**PCDHA10 (Protocadherin alpha-10), Homo sapiens [Q9Y5I2]**

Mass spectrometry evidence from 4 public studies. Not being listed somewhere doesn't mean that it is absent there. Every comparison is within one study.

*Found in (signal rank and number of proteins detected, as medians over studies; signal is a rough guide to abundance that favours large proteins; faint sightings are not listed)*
TT cells — no. 3600 of 8100 (1 study)
NCI-H2030 cells — no. 3700 of 7900 (1 study)
Jurkat cells — no. 5000 of 7500 (1 study)

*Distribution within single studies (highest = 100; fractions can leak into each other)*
TT cells 100, COR-L24 cells 19
NCI-H2030 cells 100, LPS141 cells 70, K562 cells 44, Jurkat cells 44, down to SK-MEL-2 cells 25

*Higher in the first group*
human iPSC-derived cells carrying doxycycline-inducible NGN2, cultured feeder-free; day 7 of neuronal induction vs undifferentiated iPSCs: quantified only in Day 7 neurons (n=3)
human K562 leukemia cells; CDS2 knockout vs control sgRNA: 1.5x (n=4)

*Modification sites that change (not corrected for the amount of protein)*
S758 phosphorylation (Q9Y5I2): human ML-1 cells; 10% serum (10 min) vs untreated: 2.2x higher (n=4)